## PA 16:1_18:1

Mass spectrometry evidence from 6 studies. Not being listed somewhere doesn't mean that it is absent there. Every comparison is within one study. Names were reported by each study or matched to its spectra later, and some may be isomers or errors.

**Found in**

- blood plasma (Homo sapiens) [1 study]
- tongue (Homo sapiens) [1 study]
- cerebrospinal fluid (Homo sapiens) [1 study]
- A549 cells (Homo sapiens) [1 study]
- A549 cells (Homo sapiens with Rickettsia parkeri) [1 study]
- MIA PaCa-2 cells (Homo sapiens) [1 study]
- blood plasma (Rattus norvegicus) [1 study]

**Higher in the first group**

- plasma of adult male Sprague-Dawley rats | chronic unpredictable mild stress vs unstressed control, both given saline | 1.7x (n=8)